== Ubiquitin-conjugating enzyme E2 B (Ube2b), Mus musculus ==

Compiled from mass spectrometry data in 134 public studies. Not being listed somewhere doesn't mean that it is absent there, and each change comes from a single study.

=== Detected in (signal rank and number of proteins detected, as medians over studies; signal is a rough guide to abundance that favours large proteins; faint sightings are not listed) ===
• tibialis anterior muscle | rank 630 of 2000 (1 study)
• Hepa 1-6 cells | rank 1200 of 6100 (2 studies, 300 to 2000)
• muscle-tendon junction | rank 1000 of 3400 (1 study)
• gastrocnemius muscle | rank 1100 of 3800 (4 studies, 710 to 1400)
• neural progenitor cells | rank 1600 of 6300 (1 study)
• skeletal muscle | rank 1300 of 3700 (10 studies, middle half 930 to 2000)
• CGR8 cells | rank 1700 of 6000 (1 study)
• reticulocytes | rank 1000 of 1900 (1 study)
• quadriceps muscle | rank 1500 of 3700 (2 studies, 1200 to 1700)
• soleus muscle | rank 1600 of 4200 (5 studies, 720 to 1900)
• rectus femoris muscle | rank 1300 of 2700 (1 study)
• spinal cord stem cell cultures | rank 2400 of 7700 (1 study)
• femur | rank 2300 of 6200 (1 study)
• cerebral cortex | rank 2600 of 7000 (2 studies, 2100 to 3000)
• pelvis | rank 2400 of 6100 (1 study)
• forearm bone | rank 2500 of 6400 (1 study)
• spinal cord macrophages | rank 2900 of 8400 (1 study)
• neuroblastoma tumor | rank 3000 of 8200 (2 studies, 2400 to 3600)
• liver | rank 2700 of 6400 (17 studies, middle half 2500 to 3400)
• pancreatic islets | rank 2800 of 7200 (2 studies, 2300 to 3300)
• heart infarct border zone | rank 1800 of 2900 (1 study)
• calvaria | rank 2400 of 4600 (1 study)
• heart | rank 2400 of 4800 (11 studies, middle half 1500 to 2700)
• primary hepatocytes | rank 2500 of 4900 (2 studies, 2000 to 3000)
• embryonic fibroblasts | rank 3200 of 8000 (6 studies, 2700 to 4900)
• T cells | rank 3100 of 7400 (1 study)
• brown adipose tissue | rank 2800 of 6000 (2 studies, 1900 to 3700)
• pancreatic cancer cells | rank 3100 of 7100 (1 study)
• pluripotent stem cells | rank 3100 of 7000 (1 study)
• pericytes | rank 2700 of 5000 (1 study)
• ovary | rank 3400 of 7900 (1 study)
• small cell lung cancer cells | rank 2900 of 5700 (1 study)
• testis | rank 3500 of 8500 (4 studies, 3000 to 6000)
• epididymal white adipose tissue | rank 3200 of 6700 (2 studies, 2800 to 3600)
• cultured microglia | rank 3300 of 7000 (1 study)
• tendon | rank 2400 of 3600 (1 study)
• BV-2 cells | rank 3500 of 7100 (2 studies, 3100 to 3800)
• brain | rank 3400 of 6700 (9 studies, middle half 3100 to 4000)
• heart left ventricle | rank 3000 of 5000 (1 study)
• lung | rank 3500 of 6800 (4 studies, 1000 to 4800)
• intestinal epithelial cells | rank 3600 of 7300 (1 study)
• embryonic stem cells | rank 3000 of 4800 (3 studies, 2200 to 3000)
• lung neutrophils | rank 2800 of 4200 (1 study)
• CD8+ T cells | rank 3600 of 6900 (4 studies, 1900 to 4000)
• bone marrow | rank 3900 of 7600 (2 studies, 2300 to 5500)
• left ventricle | rank 3300 of 5100 (2 studies, 3100 to 3400)
• lung tumor | rank 3400 of 5500 (1 study)
• intestine | rank 4100 of 7800 (2 studies, 3400 to 4700)
• large intestine | rank 4000 of 7300 (1 study)
• bone marrow-derived macrophages | rank 3800 of 6500 (3 studies, 3700 to 5400)
• subcutaneous white adipose tissue | rank 4000 of 7100 (2 studies, 3900 to 4100)
• IMG microglial cells | rank 4200 of 7700 (2 studies, 3900 to 4500)
• CD4+ T cells | rank 4100 of 7100 (3 studies, 2100 to 5400)
• pancreas | rank 4300 of 7400 (2 studies, 3400 to 5100)
• cancer-associated fibroblasts | rank 3700 of 5500 (1 study)
• kidney | rank 4000 of 6600 (4 studies, 3200 to 4300)
• primary myoblasts | rank 3900 of 6000 (1 study)
• spermatocytes | rank 4200 of 7000 (1 study)
• ML-1 cells | rank 4300 of 7000 (1 study)
• LM3 cells | rank 4000 of 5800 (1 study)
• spleen | rank 4700 of 8200 (4 studies, 4200 to 4900)
• gonadal adipose tissue | rank 4200 of 6400 (1 study)
• cardiac outflow tract | rank 4200 of 6200 (1 study)
• brain endothelial cells | rank 4600 of 7200 (1 study)
• gonadal white adipocytes | rank 4700 of 7600 (1 study)
• lung fibroblasts | rank 4700 of 7100 (1 study)
• microglia | rank 4400 of 6300 (3 studies, 3400 to 5900)
• colon | rank 5100 of 8200 (2 studies, 5100 to 5200)
• fibroblasts | rank 5100 of 7900 (1 study)
• hepatoma cells | rank 5600 of 8600 (1 study)
• glomeruli | rank 5900 of 9700 (1 study)

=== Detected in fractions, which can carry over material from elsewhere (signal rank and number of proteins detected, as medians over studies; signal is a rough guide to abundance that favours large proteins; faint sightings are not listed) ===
• skeletal muscle, soluble fraction | rank 860 of 3100 (1 study)

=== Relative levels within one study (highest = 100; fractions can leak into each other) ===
• skeletal muscle 100, muscle-tendon junction 77, tendon 20
• skeletal muscle 100, heart 61, bone marrow 25, brain 23, down to stomach 11

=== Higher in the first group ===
• activated vs naive [primary B cells from mouse lymph nodes]: 3× (n=3)
• anti-CD40 (40 h) vs naive [B cells purified from lymph nodes of adult C57BL/6 mice]: 1.7× (n=3)
• anti-IgM (40 h) vs naive [B cells purified from lymph nodes of adult C57BL/6 mice]: 2.3× (n=3)
• anti-IgM + anti-CD40 (40 h) vs naive [B cells purified from lymph nodes of adult C57BL/6 mice]: 2.6× (n=3)
• anti-IgM + anti-CD40 + IL-4 (40 h) vs naive [B cells purified from lymph nodes of adult C57BL/6 mice]: 2.5× (n=3)
• anti-IgM + IL-4 (40 h) vs naive [B cells purified from lymph nodes of adult C57BL/6 mice]: 2.1× (n=3)
• CD3/CD28 stimulation for 48 h vs not stimulated, Foxk1 knockout [CD8+ T cells from wild-type mice]: 1.9× (n=4)
• oxaliplatin (25 uM, 48 h) vs vehicle [cultured dorsal root ganglion explants of adult wild-type mice]: 1.9× (n=4)
• 6-AN/Cys@ZIF-8 (24 h) vs untreated [mouse Hepa1-6 hepatoma cells]: 1.6× (n=4)
• Lrrc58 siRNA B vs scramble siRNA [primary hepatocytes isolated from mouse liver, cultured]: 1.4× (n=5)
• HCC recurrence vs no recurrence [distant normal liver tissue of mice with hepatocellular carcinoma]: 2.1× (n=7)
• valinomycin with oleic acid vs valinomycin alone [mouse NIH-3T3 fibroblasts]: quantified only in Valinomycin + oleic acid (n=3)
• early pachytene vs zygotene spermatocytes [sorted male germ cells from mouse testis]: 5× (n=3)

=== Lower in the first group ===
• cycloheximide vs none, during 4.5 h anti-CD3 restimulation, wild type [in vitro activated cytotoxic T lymphocytes from mouse, maintained in IL-2]: 1.8× (n=4)
• CYLD-deficient vs wild-type, day 3 of reprogramming [mouse embryonic fibroblasts and early iPSC colonies during reprogramming with Yamanaka factors]: 2.4× (n=3)
• CYLD-deficient vs wild-type, day 4 of reprogramming [mouse embryonic fibroblasts and early iPSC colonies during reprogramming with Yamanaka factors]: 3.6× (n=3)
• 24 h 2D culture of primary hepatocytes vs whole liver [primary hepatocytes isolated from liver of adult male C57BL/6NTac mice and 2D-cultured vs liver of adult male C57BL/6NTac mice]: 3.3× (n=8)
• Ube2h conditional knockout vs wild type [sorted blood reticulocytes of mice]: 1.3× (n=3)
• Ube2h conditional knockout (Vav1-Cre) vs wild type [sorted blood reticulocytes of mice]: 2× (n=3)
• Maea conditional knockout (Vav1-Cre) vs wild type [sorted blood reticulocytes of mice]: 2.1× (n=2)
• p300/CBP double knockout (day 5) vs wild type [tibialis anterior skeletal muscle of adult mice]: 1.4× (n=3)
• zygotene vs leptotene spermatocytes [sorted male germ cells from mouse testis]: 14× (n=3)

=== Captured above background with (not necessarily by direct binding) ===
• APEX2-CDK3 proximity labeling vs control AAV [biotin-phenol proximity-labeled streptavidin pull-downs from AAV-infected primary mouse cortical neurons]: 3.6× (n=3)
• hydroxylamine-treated vs no-hydroxylamine control, untreated cells [acyl-biotin exchange pull-downs from immortalized mouse bone marrow-derived macrophages]: quantified only in untreated HA+ (n=3)

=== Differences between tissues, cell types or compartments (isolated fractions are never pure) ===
• nucleus vs cytosol [mouse neural stem cells]: 9.3× lower (n=4)
• tendon vs central muscle [soleus muscle of mice, dissected into parts]: 4.9× lower (n=4)
• tendon vs muscle-tendon junction [soleus muscle of mice, dissected into parts]: 4× lower (n=4)